Phosphopantetheine adenylyltransferase (coaD), Helicobacter pylori

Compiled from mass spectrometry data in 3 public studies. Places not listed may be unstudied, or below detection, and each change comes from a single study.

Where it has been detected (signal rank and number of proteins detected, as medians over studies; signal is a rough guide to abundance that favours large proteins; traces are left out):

- cultured cells: no. 720 of 1100 (3 studies, 680 to 1500)

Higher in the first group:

- shaving supernatant of live Helicobacter pylori strain J99 cells | trypsin shaving vs no trypsin, 10 min, unfixed cells | 1.9-fold (n=4)
- shaving supernatant of live Helicobacter pylori strain J99 cells | trypsin shaving vs no trypsin, 30 min, unfixed cells | 1.6-fold (n=4)